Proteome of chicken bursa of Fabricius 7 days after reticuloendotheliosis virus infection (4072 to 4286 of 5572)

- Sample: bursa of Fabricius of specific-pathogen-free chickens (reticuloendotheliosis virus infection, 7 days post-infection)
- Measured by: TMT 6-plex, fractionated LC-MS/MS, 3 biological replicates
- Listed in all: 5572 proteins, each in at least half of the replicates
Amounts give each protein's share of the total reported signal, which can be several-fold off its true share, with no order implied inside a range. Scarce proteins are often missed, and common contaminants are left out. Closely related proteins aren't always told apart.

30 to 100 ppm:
- A0A1D5P235 SH3KBP1 binding protein 1
- A0A1D5P5W8 Chromodomain helicase DNA binding protein 3(predicted)
- A0A1D5PD02 UBA_e1_C domain-containing protein
- A0A1D5PFE0 Collagen type XXVI alpha 1 chain
- A0A3Q2TS63 Mannosyl (alpha-1,3-)-glycoprotein beta-1,2-N-acetylglucosaminyltransferase
- A0A3Q2TXZ7 Collagen IV NC1 domain-containing protein
- A0A3Q2UMA0 HEAT repeat containing 1(predicted)
- A0A3Q3B0J0 Deoxyhypusine synthase(predicted)
- ACP5 Tartrate-resistant acid phosphatase type 5
- ANAPC2 Anaphase promoting complex subunit 2
- ANKRD11 Ankyrin repeat domain 11
- APBA3 Amyloid beta precursor protein binding family A member 3
- ARHGAP26 Rho GTPase-activating protein 26
- ATAD5 AAA domain-containing protein
- ATE1 Arginyl-tRNA--protein transferase 1
- ATP6V1C1 V-type proton ATPase subunit C
- ATP6V1E1 V-type proton ATPase subunit E 1(predicted)
- BRCA1 Breast and ovarian cancer susceptibility-like protein(predicted)
- CBLL1 E3 ubiquitin-protein ligase Hakai
- CCDC134 Coiled-coil domain containing 134
- CCDC59 Coiled-coil domain containing 59
- CD1C Ig-like domain-containing protein
- CD47 Ig-like domain-containing protein
- CNOT11 CCR4-NOT transcription complex subunit 11
- CNOT6 CCR4-NOT transcription complex subunit 6
- COL4A1 Collagen IV NC1 domain-containing protein
- CRMP1B Collapsin response mediator protein-1B
- CTU2 Cytoplasmic tRNA 2-thiolation protein 2
- CWC15 CWC15 spliceosome associated protein homolog(predicted)
- CWC25 CWC25 spliceosome associated protein homolog
- DHRS7B Dehydrogenase/reductase 7B
- DPYSL4 Dihydropyrimidinase like 4
- E1BQP3 General transcription factor IIi(predicted)
- E1BUR2 F-BAR domain-containing protein
- E1C0P2 Rab5 GDP/GTP exchange factor(predicted)
- EFHD1 EF hand-containing protein 1
- EIF2AK4 Eukaryotic translation initiation factor 2 alpha kinase 4
- EPHB2 Ephrin type-B receptor 2
- EPX Eosinophil peroxidase
- ESRP2 Epithelial splicing regulatory protein 2
- EXOSC3 KH_dom_type_1 domain-containing protein
- FAHD1 FAA_hydrolase domain-containing protein
- FAM3D Family with sequence similarity 3 member D
- FGGY FGGY carbohydrate kinase domain containing
- FOXN3 Forkhead box N3
- GIT1 p95-APP1(predicted)
- GMEB1 Glucocorticoid modulatory element binding protein 1
- GNPDA2 Glucosamine-6-phosphate isomerase
- GPC2 Glypican-5-like(predicted)
- GPX3 Glutathione peroxidase(predicted)
- GTPBP10 GTP binding protein 10
- GULP1 GULP PTB domain containing engulfment adaptor 1
- HAPLN3 Hyaluronan and proteoglycan link protein 3
- HIBADH 3-hydroxyisobutyrate dehydrogenase
- HJURP Holliday junction recognition protein(predicted)
- HSD11B1a Corticosteroid 11-beta-dehydrogenase isozyme 1 (Fragment)(predicted)
- HSPBP1 HSPA (Hsp70) binding protein 1(predicted)
- HTRA1 HtrA serine peptidase 1
- IER3IP1 Immediate early response 3-interacting protein 1(predicted)
- KANK3 KN motif and ankyrin repeat domains 3
- KANSL2 KAT8 regulatory NSL complex subunit 2
- KIAA1522
- LIN54 Lin-54 DREAM MuvB core complex component
- LOC107050992 RRM domain-containing protein
- LOC421856 YccV-like domain-containing protein
- LRCH2 Leucine rich repeats and calponin homology domain containing 2
- MANF Mesencephalic astrocyte derived neurotrophic factor
- MAP2K6 Mitogen-activated protein kinase kinase 6
- MAPK9 Mitogen-activated protein kinase 9
- MGST3 Microsomal glutathione S-transferase 3(predicted)
- MOB4 MOB-like protein phocein
- MRPL24 Mitochondrial ribosomal protein L24
- MSH3 DNA mismatch repair protein
- MTA3 Metastasis associated 1 family member 3
- MTURN Maturin, neural progenitor differentiation regulator homolog
- NAA16 TPR_REGION domain-containing protein
- NDUFAF3 NADH:ubiquinone oxidoreductase complex assembly factor 3(predicted)
- NEDD8 NEDD8 ubiquitin like modifier
- NOC3L Nucleolar complex protein 3 homolog
- NSMCE2 SP-RING-type domain-containing protein
- NUFIP1 C2H2-type domain-containing protein
- OSTM1 Osteoclastogenesis associated transmembrane protein 1(predicted)
- PEX14 Peroxin-14
- PHYHIPL Fibronectin type-III domain-containing protein
- PIK3C3 Phosphatidylinositol 3-kinase catalytic subunit type 3
- PIK3CB Phosphatidylinositol 4,5-bisphosphate 3-kinase catalytic subunit
- PMLL Putative transcription factor PML(predicted)
- POFUT2 Protein O-fucosyltransferase 2
- POLR2I DNA-directed RNA polymerase subunit
- POMP Proteasome maturation protein
- PPP1R12C Protein phosphatase 1 regulatory subunit
- PRCC Proline rich mitotic checkpoint control factor
- PTTG1IP Pituitary tumor-transforming 1 protein-interacting protein(predicted)
- Q08393 Glutathione S-transferase
- QSOX2 Sulfhydryl oxidase
- RABGGTA RabGGT_insert domain-containing protein(predicted)
- RAD54L DNA repair and recombination protein RAD54-like
- RBSN Rabenosyn, RAB effector
- RER1 Protein RER1
- RFXAP Regulatory factor X associated protein
- RMDN1 Regulator of microtubule dynamics 1(predicted)
- SCARF2 Scavenger receptor class F member 2
- SERHL AB hydrolase-1 domain-containing protein
- SHOC2 Leucine-rich repeat protein SHOC-2
- SIN3B SIN3 transcription regulator family member B
- SPP2 Secreted phosphoprotein 24
- SRPK2 SRSF protein kinase 2
- SZRD1 SUZ RNA-binding domain-containing
- TAMM41 Phosphatidate cytidylyltransferase, mitochondrial
- TEC Tyrosine-protein kinase
- THSD4 Thrombospondin type 1 domain containing 4
- TIMM50 Mitochondrial import inner membrane translocase subunit TIM50
- TMEM53 Transmembrane protein 53(predicted)
- TSEN2 tRNA-splicing endonuclease subunit Sen2
- TSPAN13 Tetraspanin 13(predicted)
- TUBA4A Tubulin alpha-5 chain
- VNN1 CN hydrolase domain-containing protein
- VPS8 VPS8 subunit of CORVET complex
- WASHC1 WASH complex subunit 1
- WDR6 WD repeat domain 6
- WDR76 WD repeat-containing protein 76
- WIPI2 WD repeat domain phosphoinositide-interacting protein 2
- YARS2 Tyrosine--tRNA ligase
- ZBTB21 Zinc finger and BTB domain containing 21
- ZFC3H1 Zinc finger C3H1-type containing
- ZMYM2 Zinc finger MYM-type containing 2(predicted)

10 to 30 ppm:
- A0A1D5PDV1 Transportin 3
- A0A1L1RR13 AIG1-type G domain-containing protein
- A0A3Q2TTT4 Rho-GAP domain-containing protein
- A0A3Q2UJ32 RFX-type winged-helix domain-containing protein
- A0A3Q3A3L7 ArfGAP with coiled-coil, ankyrin repeat and PH domains 1(predicted)
- ACTR5 Actin-related protein 5
- ALDH1L2 10-formyltetrahydrofolate dehydrogenase
- ANTXR2 ANTXR cell adhesion molecule 2
- ARHGAP6 Rho GTPase activating protein 6
- ARHGEF11 Rho guanine nucleotide exchange factor 11
- ATG4B Cysteine protease ATG4B
- ATPIF1 ATP synthase inhibitory factor subunit 1(predicted)
- BICD2 BICD cargo adaptor 2
- C2H1orf35 Chromosome 1 open reading frame 35
- C2H6orf52 RRM domain-containing protein
- CAMK2B Protein kinase domain-containing protein
- CDC16 TPR_REGION domain-containing protein
- CDCA7 Cell division cycle associated 7(predicted)
- CLMN Calmin
- CMBL DLH domain-containing protein
- CNOT6L CCR4-NOT transcription complex subunit 6 like
- CRTC1 CREB regulated transcription coactivator 1
- CSTA Cystatin A
- DBR1 Lariat debranching enzyme
- DLG3 Discs large MAGUK scaffold protein 3
- E1C2L9 Zinc finger protein 281(predicted)
- E1C4W3 DDHD domain-containing protein
- EFNB1 Ephrin-B1
- EIF4EBP1 Eukaryotic translation initiation factor 4E binding protein 1
- EXOC4 Sec8_exocyst domain-containing protein
- F3 Coagulation factor III, tissue factor
- FAM168A Family with sequence similarity 168 member A
- FAM20B Fam20C domain-containing protein
- FAM210B DUF1279 domain-containing protein
- FBRSL1 Fibrosin like 1
- FN3KRP Fructosamine 3 kinase related protein(predicted)
- FUT11 GDP-fucose protein O-fucosyltransferase 4
- FYN Tyrosine-protein kinase Fyn
- GALNS Galactosamine (N-acetyl)-6-sulfatase
- GCC1 GRIP domain-containing protein
- GNAS GNAS complex locus
- HIP1 Huntingtin interacting protein 1
- HMOX2 Heme oxygenase
- IL1RAP Interleukin 1 receptor accessory protein
- INPP5F Inositol polyphosphate-5-phosphatase F
- KDM5A Lysine demethylase 5A
- KPNA6 Importin subunit alpha
- LOC107054877 Junctophilin 2(predicted)
- LRCH1 Leucine rich repeats and calponin homology domain containing 1
- MKRN2 Makorin ring finger protein 2(predicted)
- MLST8 MTOR associated protein, LST8 homolog
- MOSPD2 Motile sperm domain containing 2(predicted)
- MSRB3 Peptide-methionine (R)-S-oxide reductase
- MUM1L1 PWWP domain-containing protein (Fragment)(predicted)
- NDUFA13 NADH:ubiquinone oxidoreductase subunit A13
- P2RX4 P2X purinoceptor
- PIK3CA Phosphatidylinositol 4,5-bisphosphate 3-kinase catalytic subunit
- PIK3R6 Phosphoinositide-3-kinase regulatory subunit 6
- PIKFYVE Phosphoinositide kinase, FYVE-type zinc finger containing
- PPHLN1 Periphilin 1(predicted)
- PPM1L Protein phosphatase, Mg2+/Mn2+ dependent 1L
- PPP1CC Serine/threonine-protein phosphatase
- PPP1R7 LRRcap domain-containing protein
- PRRC2B Proline rich coiled-coil 2B
- RBFOX2 RNA binding protein fox-1 homolog 2
- RNF113B Zinc finger protein 183
- RPF1 Ribosome production factor 1 homolog
- RPL7L1 Ribosomal protein L7 like 1(predicted)
- RPLP1 Large ribosomal subunit protein P1
- SAR1A Secretion associated Ras related GTPase 1A
- SASS6 Spindle assembly abnormal protein 6 homolog
- SCAF8 SR-related CTD associated factor 8
- SCAMP1 Secretory carrier-associated membrane protein
- SCFD2 Sec1 family domain containing 2
- SETX Senataxin
- SGO1 Shugoshin_C domain-containing protein
- SUMF2 FGE-sulfatase domain-containing protein
- TFDP3 Transcription factor
- TPST2 Protein-tyrosine sulfotransferase 2
- TTC38 Tetratricopeptide repeat domain 38(predicted)
- UBE2G2 UBIQUITIN_CONJUGAT_2 domain-containing protein
- UBE2S Ubiquitin conjugating enzyme E2 S
- UPP1 Uridine phosphorylase
- UTP3 UTP3 small subunit processome component
- UVRAG C2 domain-containing protein
- VPS33B Vacuolar protein sorting-associated protein 33B(predicted)
- ZCCHC9 Zinc finger CCHC-type containing 9
- ZNF318 Zinc finger protein 318
- ZNF740 Zinc finger protein 740